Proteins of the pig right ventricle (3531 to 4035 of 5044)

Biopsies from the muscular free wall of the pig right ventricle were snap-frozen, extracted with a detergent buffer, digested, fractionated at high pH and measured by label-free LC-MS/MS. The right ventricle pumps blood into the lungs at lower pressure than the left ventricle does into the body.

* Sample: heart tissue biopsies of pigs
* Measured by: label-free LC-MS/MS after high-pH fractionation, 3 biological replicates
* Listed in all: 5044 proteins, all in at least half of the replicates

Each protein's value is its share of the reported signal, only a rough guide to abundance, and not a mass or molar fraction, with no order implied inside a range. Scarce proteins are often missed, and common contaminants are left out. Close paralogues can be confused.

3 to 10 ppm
Gene,Protein
AACS,acetoacetyl-CoA synthetase
ABCA6,Uncharacterized protein
ABCC9,"ATP-binding cassette, sub-family C (CFTR/MRP), member 9"
ABLIM2,"actin binding LIM protein family, member 2"
ACBD5,acyl-CoA binding domain containing 5
ADPRH,ADP-ribosylarginine hydrolase
AFAP1L2,actin filament associated protein 1-like 2
AGA,aspartylglucosaminidase
AGPAT1,"Sus scrofa 1-acylglycerol-3-phosphate O-acyltransferase 1 (lysophosphatidic acid acyltransferase, alpha) (AGPAT1), mRNA."
AGPAT3,1-acylglycerol-3-phosphate O-acyltransferase 3
AHCYL2,adenosylhomocysteinase-like 2
ALKBH7,"alkB, alkylation repair homolog 7 (E. coli)"
ALOX5,arachidonate 5-lipoxygenase
ALPK2,alpha-kinase 2
ANKLE2,ankyrin repeat and LEM domain containing 2
ANKRD13A,
ANP32E,"acidic (leucine-rich) nuclear phosphoprotein 32 family, member E"
APLP2,Uncharacterized protein
ARAF,Serine/threonine-protein kinase A-Raf
ARFGEF1,ADP-ribosylation factor guanine nucleotide-exchange factor 1 (brefeldin A-inhibited)
ARHGAP31,Uncharacterized protein
ARHGAP5,Uncharacterized protein
ARHGEF6,Rac/Cdc42 guanine nucleotide exchange factor (GEF) 6
ARL6,ADP-ribosylation factor-like 6
ARL8B,ADP-ribosylation factor-like 8B
ARMC6,armadillo repeat containing 6
ARRB2,"arrestin, beta 2"
AS3MT,arsenite methyltransferase
ASB11,"ankyrin repeat and SOCS box containing 11, E3 ubiquitin protein ligase"
ATG16L1,autophagy related 16-like 1 (S. cerevisiae)
ATG5,autophagy related 5
ATP13A1,ATPase type 13A1
ATP1B4,Protein ATP1B4
ATP6V1C1,"ATPase, H+ transporting, lysosomal 42kDa, V1 subunit C1"
ATPAF2,ATP synthase mitochondrial F1 complex assembly factor 2
BAD,BCL2-associated agonist of cell death
BAG1,BCL2-associated athanogene
BID,BH3-interacting domain death agonist
BLOC1S1,Uncharacterized protein
BOD1L1,biorientation of chromosomes in cell division 1-like 1
BROX,BRO1 domain and CAAX motif containing
BSDC1,BSD domain containing 1
BTD,Uncharacterized protein
C6orf136,chromosome 6 open reading frame 136
CASK,calcium/calmodulin-dependent serine protein kinase (MAGUK family)
CBL,"Cbl proto-oncogene, E3 ubiquitin protein ligase"
CCDC127,Coiled-coil domain-containing protein 127
CCDC86,coiled-coil domain containing 86
CCDC90B,coiled-coil domain containing 90B
CCPG1,cell cycle progression 1
CD276,CD276 molecule
CD58,lymphocyte function-associated antigen 3
CD99L2,CD99 molecule-like 2
CDC37L1,cell division cycle 37-like 1
CDC42BPA,CDC42 binding protein kinase alpha (DMPK-like)
CDC42EP4,CDC42 effector protein (Rho GTPase binding) 4
CDC73,Uncharacterized protein
CDS2,CDP-diacylglycerol synthase (phosphatidate cytidylyltransferase) 2
CEP295,
CFP,complement factor properdin
CHL1,cell adhesion molecule L1-like
CHMP6,charged multivesicular body protein 6
CLIP2,CAP-GLY domain containing linker protein 2
CLNS1A,"chloride channel, nucleotide-sensitive, 1A"
CLSTN1,Uncharacterized protein
CNOT4,"CCR4-NOT transcription complex, subunit 4"
COL4A2,"collagen, type IV, alpha 2"
COPZ2,"coatomer protein complex, subunit zeta 2"
COX16,COX16 cytochrome c oxidase assembly homolog (S. cerevisiae)
CREG1,cellular repressor of E1A-stimulated genes 1
CRLF3,"Sus scrofa cytokine receptor-like factor 3 (CRLF3), mRNA."
CRP,"Sus scrofa C-reactive protein, pentraxin-related (CRP), mRNA."
CRYZL1,"Sus scrofa crystallin, zeta (quinone reductase)-like 1 (CRYZL1), mRNA."
CSRP2,cysteine and glycine-rich protein 2
CST3,"Sus scrofa cystatin C (CST3), mRNA."
CTF1,cardiotrophin 1
CTPS1,CTP synthase 1
CTR9,"CTR9, Paf1/RNA polymerase II complex component"
CTSS,cathepsin S
CWC27,CWC27 spliceosome-associated protein homolog (S. cerevisiae)
CYBRD1,"Sus scrofa cytochrome b reductase 1 (CYBRD1), mRNA."
DCAF1,Vpr (HIV-1) binding protein
DCP1A,decapping mRNA 1A
DDHD2,DDHD domain containing 2
DDX20,DEAD (Asp-Glu-Ala-Asp) box polypeptide 20
DENND4C,DENN/MADD domain containing 4C
DFFA,"DNA fragmentation factor, 45kDa, alpha polypeptide"
DHDH,"Trans-1,2-dihydrobenzene-1,2-diol dehydrogenase"
DHX30,DEAH (Asp-Glu-Ala-His) box helicase 30
DLG2,"discs, large homolog 2 (Drosophila)"
DNAAF5,Uncharacterized protein
DNAJC10,"DnaJ (Hsp40) homolog, subfamily C, member 10"
DNAJC2,
DNASE2,"deoxyribonuclease II, lysosomal"
DOHH,deoxyhypusine hydroxylase/monooxygenase
DPCD,deleted in primary ciliary dyskinesia homolog (mouse)
DPH5,diphthamide biosynthesis 5
DPM1,"Sus scrofa dolichyl-phosphate mannosyltransferase polypeptide 1, catalytic subunit (DPM1), mRNA."
DPYD,dihydropyrimidine dehydrogenase
DSCR3,Down syndrome critical region gene 3
DYNC1I1,"dynein, cytoplasmic 1, intermediate chain 1"
ECE1,endothelin converting enzyme 1
EFR3B,EFR3 homolog B (S. cerevisiae)
EGLN1,egl-9 family hypoxia-inducible factor 1
EHBP1L1,Uncharacterized protein
EIF2B4,"eukaryotic translation initiation factor 2B, subunit 4 delta, 67kDa"
EIF2D,eukaryotic translation initiation factor 2D
EIF4E3,eukaryotic translation initiation factor 4E family member 3
ELMO1,engulfment and cell motility 1
ELMSAN1,Uncharacterized protein
ELP3,Uncharacterized protein
EML3,echinoderm microtubule associated protein like 3
ENSSSCG00000003528,Uncharacterized protein
ENSSSCG00000003727,trafficking protein particle complex 8
ENSSSCG00000004122,"epilepsy, progressive myoclonus type 2A, Lafora disease (laforin)"
ENSSSCG00000004206,Uncharacterized protein
ENSSSCG00000004386,Uncharacterized protein
ENSSSCG00000004583,"general transcription factor IIA, 2, 12kDa"
ENSSSCG00000005462,"guanine nucleotide binding protein (G protein), gamma 10"
ENSSSCG00000006707,phosphodiesterase 4D interacting protein
ENSSSCG00000007148,chromosome 20 open reading frame 27
ENSSSCG00000007322,NDRG family member 3
ENSSSCG00000007347,Uncharacterized protein
ENSSSCG00000007735,RAB guanine nucleotide exchange factor (GEF) 1
ENSSSCG00000007980,Uncharacterized protein
ENSSSCG00000008198,ankyrin repeat domain 39
ENSSSCG00000008205,Uncharacterized protein
ENSSSCG00000008774,"TBC1 (tre-2/USP6, BUB2, cdc16) domain family, member 1"
ENSSSCG00000009934,potassium channel tetramerization domain containing 10
ENSSSCG00000010053,sperm antigen with calponin homology and coiled-coil domains 1-like
ENSSSCG00000010104,Uncharacterized protein
ENSSSCG00000010154,tubulin folding cofactor E
ENSSSCG00000011329,
ENSSSCG00000011817,coiled-coil domain containing 50
ENSSSCG00000013277,tumor protein p53 inducible protein 11
ENSSSCG00000014032,NHP2 ribonucleoprotein
ENSSSCG00000014949,mediator complex subunit 17
ENSSSCG00000015404,Uncharacterized protein
ENSSSCG00000015637,Sec61 gamma subunit
ENSSSCG00000015737,Uncharacterized protein
ENSSSCG00000015902,
ENSSSCG00000016021,Uncharacterized protein
ENSSSCG00000016097,Uncharacterized protein
ENSSSCG00000016408,
ENSSSCG00000017336,hexamethylene bis-acetamide inducible 1
ENSSSCG00000017468,"SWI/SNF related, matrix associated, actin dependent regulator of chromatin, subfamily e, member 1"
ENSSSCG00000018038,tetratricopeptide repeat domain 19
ENSSSCG00000020698,
ENSSSCG00000020794,"general transcription factor IIF, polypeptide 2, 30kDa"
ENSSSCG00000020935,"protein tyrosine phosphatase-like (proline instead of catalytic arginine), member b"
ENSSSCG00000021323,Uncharacterized protein
ENSSSCG00000021485,Uncharacterized protein
ENSSSCG00000021603,Uncharacterized protein
ENSSSCG00000021710,phosphomannomutase 2
ENSSSCG00000021854,
ENSSSCG00000022088,Uncharacterized protein
ENSSSCG00000022362,
ENSSSCG00000022367,Uncharacterized protein
ENSSSCG00000022392,COP9 signalosome subunit 7B
ENSSSCG00000022487,Uncharacterized protein
ENSSSCG00000022908,
ENSSSCG00000023052,Uncharacterized protein
ENSSSCG00000023278,Uncharacterized protein
ENSSSCG00000023323,Uncharacterized protein
ENSSSCG00000023335,cytochrome c oxidase assembly factor 5
ENSSSCG00000023425,Uncharacterized protein
ENSSSCG00000023496,Uncharacterized protein
ENSSSCG00000023748,"family with sequence similarity 96, member B"
ENSSSCG00000023886,"replication protein A3, 14kDa"
ENSSSCG00000024011,Uncharacterized protein
ENSSSCG00000024405,chromosome 16 open reading frame 91
ENSSSCG00000024540,Uncharacterized protein
ENSSSCG00000024616,Uncharacterized protein
ENSSSCG00000024928,
ENSSSCG00000024931,nudix (nucleoside diphosphate linked moiety X)-type motif 16
ENSSSCG00000024951,Rho GTPase activating protein 17
ENSSSCG00000024989,"raftlin, lipid raft linker 1"
ENSSSCG00000025044,Uncharacterized protein
ENSSSCG00000025325,Uncharacterized protein
ENSSSCG00000025390,Uncharacterized protein
ENSSSCG00000025550,chimerin 1
ENSSSCG00000025584,"laminin, alpha 3"
ENSSSCG00000025626,Uncharacterized protein
ENSSSCG00000025802,Uncharacterized protein
ENSSSCG00000025887,echinoderm microtubule associated protein like 2
ENSSSCG00000026096,deoxyuridine triphosphatase
ENSSSCG00000027446,"Sus scrofa ring finger protein 181 (RNF181), mRNA."
ENSSSCG00000027524,Uncharacterized protein
ENSSSCG00000027580,
ENSSSCG00000027699,Uncharacterized protein
ENSSSCG00000027764,Uncharacterized protein
ENSSSCG00000027912,COMM domain containing 8
ENSSSCG00000027919,
ENSSSCG00000028074,pumilio RNA-binding family member 1
ENSSSCG00000028347,Protein phosphatase 1
ENSSSCG00000028453,Uncharacterized protein
ENSSSCG00000028491,signal recognition particle 9kDa
ENSSSCG00000028870,inter-alpha-trypsin inhibitor heavy chain 2
ENSSSCG00000028904,
ENSSSCG00000028960,Uncharacterized protein
ENSSSCG00000028978,
ENSSSCG00000029051,
ENSSSCG00000029066,Uncharacterized protein
ENSSSCG00000029088,Mitochondrial GTPase 1
ENSSSCG00000029132,Uncharacterized protein
ENSSSCG00000029421,Uncharacterized protein
ENSSSCG00000029956,Uncharacterized protein
ENSSSCG00000029976,Uncharacterized protein
ENSSSCG00000030024,
ENSSSCG00000030131,chromosome 15 open reading frame 40
ENSSSCG00000030205,Uncharacterized protein
ENSSSCG00000030243,Uncharacterized protein
ENSSSCG00000030700,drebrin 1
ENSSSCG00000030865,Uncharacterized protein
ENSSSCP00000011544,mitochondrial amidoxime reducing component 1
ENY2,
EOGT,EGF domain-specific O-linked N-acetylglucosamine (GlcNAc) transferase
EP300,E1A binding protein p300
ERGIC2,ERGIC and golgi 2
ERLEC1,endoplasmic reticulum lectin 1
EXOC4,Uncharacterized protein
EXOSC10,exosome component 10
EXOSC3,exosome component 3
EXOSC6,exosome component 6
F10,coagulation factor X
FBLIM1,filamin binding LIM protein 1
FCHO2,FCH domain only 2
FERMT3,fermitin family member 3
FMNL1,formin-like 1
FMO2,flavin containing monooxygenase 2 (non-functional)
FOLR2,folate receptor 2
FPGT,fucose-1-phosphate guanylyltransferase
FRY,furry homolog (Drosophila)
FUCA1,"fucosidase, alpha-L- 1, tissue"
FUT11,"fucosyltransferase 11 (alpha (1,3) fucosyltransferase)"
GAS7,growth arrest-specific 7
GATAD2A,GATA zinc finger domain containing 2A
GATD1,Parkinson disease 7 domain containing 1
GLTP,glycolipid transfer protein
GMDS,"GDP-mannose 4,6-dehydratase"
GNB1L,"guanine nucleotide binding protein (G protein), beta polypeptide 1-like"
GNLY,granulysin
GNS,glucosamine (N-acetyl)-6-sulfatase
GOLM1,Uncharacterized protein
GORASP1,"golgi reassembly stacking protein 1, 65kDa"
GOSR1,golgi SNAP receptor complex member 1
GP91-PHOX,"cytochrome b-245, beta polypeptide"
GPALPP1,GPALPP motifs containing 1
GPX8,glutathione peroxidase 8 (putative)
GRK2,"adrenergic, beta, receptor kinase 1"
GRK5,G protein-coupled receptor kinase 5
GTF2B,general transcription factor IIB
GTF3C1,"general transcription factor IIIC, polypeptide 1, alpha 220kDa"
GUCY1A3,guanylate cyclase soluble subunit alpha-3
GUF1,GUF1 GTPase homolog (S. cerevisiae)
HABP4,hyaluronan binding protein 4
HAPLN1,hyaluronan and proteoglycan link protein 1
HAT1,histone acetyltransferase 1
HIP1R,huntingtin interacting protein 1 related
HMGCS1,3-hydroxy-3-methylglutaryl-CoA synthase 1 (soluble)
HNRNPLL,heterogeneous nuclear ribonucleoprotein L-like
ICAM-2,intercellular adhesion molecule 2
IFIT2,interferon-induced protein with tetratricopeptide repeats 2
IGFBP5,Uncharacterized protein
IL16,"Sus scrofa interleukin 16 (IL16), mRNA."
IQGAP2,Uncharacterized protein
IRF3,"Sus scrofa interferon regulatory factor 3 (IRF3), mRNA."
ITGB4,"integrin, beta 4"
ITM2B,integral membrane protein 2B
IVNS1ABP,influenza virus NS1A binding protein
KANK1,Uncharacterized protein
KDM1A,lysine (K)-specific demethylase 1A
KDM3B,lysine (K)-specific demethylase 3B
KIF1BP,
KLC2,kinesin light chain 2
LAMTOR4,"late endosomal/lysosomal adaptor, MAPK and MTOR activator 4"
LARP4,"La ribonucleoprotein domain family, member 4"
LARP4B,"La ribonucleoprotein domain family, member 4B"
LARP7,"Sus scrofa La ribonucleoprotein domain family, member 7 (LARP7), mRNA."
LEO1,"Leo1, Paf1/RNA polymerase II complex component, homolog (S. cerevisiae)"
LGALS9,"Sus scrofa lectin, galactoside-binding, soluble, 9 (LGALS9), mRNA."
LIG3,
LIMA1,LIM domain and actin binding 1
LIPE,"Sus scrofa lipase, hormone-sensitive (LIPE), mRNA."
LMAN2L,"Sus scrofa lectin, mannose-binding 2-like (LMAN2L), mRNA."
LOC606742,"centrin, EF-hand protein, 2"
LRBA,
LRCH3,leucine-rich repeats and calponin homology (CH) domain containing 3
LRCH4,leucine-rich repeats and calponin homology (CH) domain containing 4
LUZP1,leucine zipper protein 1
MAGT1,magnesium transporter 1
MALT1,mucosa associated lymphoid tissue lymphoma translocation gene 1
MAP1LC3B,"Sus scrofa microtubule-associated protein 1 light chain 3 beta (MAP1LC3B), mRNA."
MAP3K15,mitogen-activated protein kinase kinase kinase 15
MAST4,Uncharacterized protein
MAZ,MYC-associated zinc finger protein (purine-binding transcription factor)
MBD2,methyl-CpG binding domain protein 2
MCUR1,mitochondrial calcium uniporter regulator 1
ME1,"malic enzyme 1, NADP(+)-dependent, cytosolic"
MED1,mediator complex subunit 1
MEF2D,Uncharacterized protein
MEPCE,Uncharacterized protein
METTL3,methyltransferase like 3
MGP,"Sus scrofa matrix Gla protein (MGP), mRNA."
MINPP1,multiple inositol-polyphosphate phosphatase 1
MOCS3,Adenylyltransferase and sulfurtransferase MOCS3
MPO,myeloperoxidase
MRAS,muscle RAS oncogene homolog
MRPL35,mitochondrial ribosomal protein L35
MRPL52,mitochondrial ribosomal protein L52
MSH2,"Sus scrofa mutS homolog 2, colon cancer, nonpolyposis type 1 (E. coli) (MSH2), mRNA."
MT-ATP6,ATP synthase F(0) complex subunit a
MTERF4,mitochondrial transcription termination factor 4
MTERFD3,mitochondrial transcription termination factor 2
MTRF1,mitochondrial translational release factor 1
MTSS1,metastasis suppressor 1
MYEF2,myelin expression factor 2
MYO6,myosin VI
N4BP1,NEDD4 binding protein 1
NAA35,"N(alpha)-acetyltransferase 35, NatC auxiliary subunit"
NAAA,N-acylethanolamine acid amidase
NAGA,"Sus scrofa N-acetylgalactosaminidase, alpha- (NAGA), mRNA."
NAV1,Uncharacterized protein
NBAS,Uncharacterized protein
NBEA,Uncharacterized protein
NCOR2,"Sus scrofa nuclear receptor corepressor 2 (LOC733643), mRNA."
NECAP1,NECAP endocytosis associated 1
NEDD4L,"neural precursor cell expressed, developmentally down-regulated 4-like, E3 ubiquitin protein ligase"
NELFA,negative elongation factor complex member A
NELFB,negative elongation factor complex member B
NELFCD,"Sus scrofa TH1-like (Drosophila) (TH1L), mRNA."
NFYC,"nuclear transcription factor Y, gamma"
NIPBL,Nipped-B homolog (Drosophila)
NISCH,nischarin
NOLC1,nucleolar and coiled-body phosphoprotein 1
NOSIP,nitric oxide synthase interacting protein
NOSTRIN,nitric oxide synthase trafficking
NUDT12,nudix (nucleoside diphosphate linked moiety X)-type motif 12
NUP107,Uncharacterized protein
NUP188,nucleoporin 188kDa
NUP210,nucleoporin 210kDa
NUP50,Uncharacterized protein
OCRL,oculocerebrorenal syndrome of Lowe
OVCA2,Uncharacterized protein
PADI2,Uncharacterized protein
PAF1,Uncharacterized protein
PALM2,
PATL1,protein associated with topoisomerase II homolog 1 (yeast)
PCM1,Uncharacterized protein
PDE2A,Uncharacterized protein
PDZD2,
PGLYRP1,peptidoglycan recognition protein 1
PHI-1,"Sus scrofa ubiquitous PKC-potentiated PP1 inhibitor (PHI-1), mRNA."
PI4K2A,phosphatidylinositol 4-kinase type 2 alpha
PIP5K1A,"phosphatidylinositol-4-phosphate 5-kinase, type I, alpha"
PISD,phosphatidylserine decarboxylase
PLBD2,phospholipase B domain containing 2
PLEKHA6,"pleckstrin homology domain containing, family A member 6"
PLEKHF1,"pleckstrin homology domain containing, family F (with FYVE domain) member 1"
PLIN2,"Sus scrofa perilipin 2 (PLIN2), mRNA."
PLOD2,"procollagen-lysine, 2-oxoglutarate 5-dioxygenase 2"
PM20D1,peptidase M20 domain containing 1
PNPLA2,"Sus scrofa patatin-like phospholipase domain containing 2 (PNPLA2), mRNA."
PNPLA8,patatin-like phospholipase domain containing 8
POLR1C,"polymerase (RNA) I polypeptide C, 30kDa"
POLR2G,polymerase (RNA) II (DNA directed) polypeptide G
POLR2H,polymerase (RNA) II (DNA directed) polypeptide H
PPFIA3,"protein tyrosine phosphatase, receptor type, f polypeptide (PTPRF), interacting protein (liprin), alpha 3"
PPIH,peptidylprolyl isomerase H (cyclophilin H)
PPIP5K1,diphosphoinositol pentakisphosphate kinase 1
PPP1R3D,"protein phosphatase 1, regulatory subunit 3D"
PPP1R3G,"protein phosphatase 1, regulatory subunit 3G"
PPP6R1,"protein phosphatase 6, regulatory subunit 1"
PQBP1,Polyglutamine binding protein 1
PRKAG2,"protein kinase, AMP-activated, gamma 2 non-catalytic subunit"
PRKCD,"protein kinase C, delta"
PRNP,"Sus scrofa prion protein (PRNP), mRNA."
PRPS2,phosphoribosyl pyrophosphate synthetase 2
PSMG3,"proteasome (prosome, macropain) assembly chaperone 3"
PTBP2,Uncharacterized protein
PTK7,protein tyrosine kinase 7
PYROXD2,Uncharacterized protein
QRICH1,glutamine-rich 1
RAB24,"RAB24, member RAS oncogene family"
RAB8B,"RAB8B, member RAS oncogene family"
RABGAP1,
RALGAPB,Uncharacterized protein
RANGAP1,Ran GTPase activating protein 1
RARS2,Uncharacterized protein
RBBP5,retinoblastoma binding protein 5
RBM22,RNA binding motif protein 22
RBM27,Uncharacterized protein
RBM42,RNA binding motif protein 42
RBPMS2,RNA binding protein with multiple splicing 2
REPS1,RALBP1 associated Eps domain containing 1
RER1,Uncharacterized protein
RIPK1,receptor (TNFRSF)-interacting serine-threonine kinase 1
RIPOR1,"family with sequence similarity 65, member A"
RIT1,"Sus scrofa Ras-like without CAAX 1 (RIT1), mRNA."
RMDN3,regulator of microtubule dynamics 3
RNF20,
RNF207,ring finger protein 207
RNF214,ring finger protein 214
RRAGA,Ras-related GTP binding A
RRP15,ribosomal RNA processing 15 homolog (S. cerevisiae)
S100A4,S100 calcium binding protein A4
SAMD4A,sterile alpha motif domain containing 4A
SARM1,Sterile alpha and TIR motif-containing protein 1
SCAF4,SR-related CTD-associated factor 4
SCO2,SCO2 cytochrome c oxidase assembly protein
SCRN2,secernin 2
SCYL1,SCY1-like 1 (S. cerevisiae)
SCYL2,Uncharacterized protein
SEC24A,SEC24 family member A
SEC24B,SEC24 family member B
SEC63,SEC63 homolog (S. cerevisiae)
SEL1L,sel-1 suppressor of lin-12-like (C. elegans)
SELENOF,Selenoprotein F
SEMA3C,"sema domain, immunoglobulin domain (Ig), short basic domain, secreted, (semaphorin) 3C"
SEPSECS,Uncharacterized protein
SERPINA5,"serpin peptidase inhibitor, clade A (alpha-1 antiproteinase, antitrypsin), member 5"
SERPINE2,"Sus scrofa nexin-1 (PN-1), mRNA."
SETD7,Uncharacterized protein
SETD9,SET domain containing 9
SF3B6,"splicing factor 3b, subunit 6, 14kDa"
SGCE,"sarcoglycan, epsilon"
SHOC2,soc-2 suppressor of clear homolog (C. elegans)
SIPA1,Uncharacterized protein
SLC2A3,Uncharacterized protein
SLC39A14,"solute carrier family 39 (zinc transporter), member 14"
SMARCD2,"SWI/SNF related, matrix associated, actin dependent regulator of chromatin, subfamily d, member 2"
SMIM26,long intergenic non-protein coding RNA 493
SMIM8,"Sus scrofa uncharacterized protein C6orf162 ortholog (C1H6orf162), mRNA."
SNTB1,"syntrophin, beta 1 (dystrophin-associated protein A1, 59kDa, basic component 1)"
SOD3,"superoxide dismutase 3, extracellular"
SORBS3,Uncharacterized protein
SPATA5,spermatogenesis associated 5
SPTA1,"spectrin, alpha, erythrocytic 1"
SPTLC1,"serine palmitoyltransferase, long chain base subunit 1"
SRSF9,serine/arginine-rich splicing factor 9
STAB1,stabilin 1
STK3,serine/threonine kinase 3
STX5,syntaxin 5
STXBP6,Syntaxin-binding protein 6
SYMPK,symplekin
SYNJ1,synaptojanin 1
TBC1D4,
TBC1D5,"TBC1 domain family, member 5"
TBX20,
TDP2,tyrosyl-DNA phosphodiesterase 2
TECTA,tubulin folding cofactor E-like
TEFM,"transcription elongation factor, mitochondrial"
TERF2,telomeric repeat binding factor 2
TERF2IP,"telomeric repeat binding factor 2, interacting protein"
TEX264,testis expressed 264
THOC2,THO complex 2
THOC3,THO complex 3
THOC7,THO complex 7 homolog (Drosophila)
THSD7A,"thrombospondin, type I, domain containing 7A"
TIMM23,Uncharacterized protein
TM9SF3,transmembrane 9 superfamily member 3
TMEM120A,transmembrane protein 120A
TMEM214,transmembrane protein 214
TMEM66,store-operated calcium entry-associated regulatory factor
TNIP1,TNFAIP3 interacting protein 1
TOR1AIP2,
TPRG1L,tumor protein p63 regulated 1-like
TRAPPC2L,trafficking protein particle complex 2-like
TRIM2,Uncharacterized protein
TRIM32,Uncharacterized protein
TRIM65,tripartite motif containing 65
TRMT1,"Sus scrofa TRM1 tRNA methyltransferase 1 homolog (S. cerevisiae) (TRMT1), mRNA."
TSC22D3,TSC22 domain family protein 3
TTC37,Uncharacterized protein
TXLNG,taxilin gamma
TXNIP,"Sus scrofa thioredoxin interacting protein (TXNIP), mRNA."
UAP1,UDP-N-acetylglucosamine pyrophosphorylase 1
UBAP2,ubiquitin associated protein 2
UBE2D1,ubiquitin-conjugating enzyme E2D 4 (putative)
UBE2H,ubiquitin-conjugating enzyme E2H
UBE3C,Uncharacterized protein
UBE4B,
UBL7,
UNC119B,unc-119 homolog B (C. elegans)
URM1,ubiquitin related modifier 1
USP4,ubiquitin specific peptidase 4 (proto-oncogene)
USP8,ubiquitin specific peptidase 8
VASN,vasorin
VAV1,vav 1 guanine nucleotide exchange factor
VIPAS39,"VPS33B interacting protein, apical-basolateral polarity regulator, spe-39 homolog"
VTI1B,vesicle transport through interaction with t-SNAREs 1B
WASHC4,
WASHC5,
WBP2,WW domain binding protein 2
WDR26,WD repeat domain 26
WDR48,WD repeat domain 48
WIPI2,"Sus scrofa WD repeat domain, phosphoinositide interacting 2 (WIPI2), mRNA."
WTAP,Wilms tumor 1 associated protein
XPO4,exportin 4
XRCC5,X-ray repair complementing defective repair in Chinese hamster cells 5 (double-strand-break rejoining)
ZBTB20,Uncharacterized protein
ZC3H14,zinc finger CCCH-type containing 14
ZMAT2,"zinc finger, matrin-type 2"
ZNF638,
ZPR1,ZPR1 zinc finger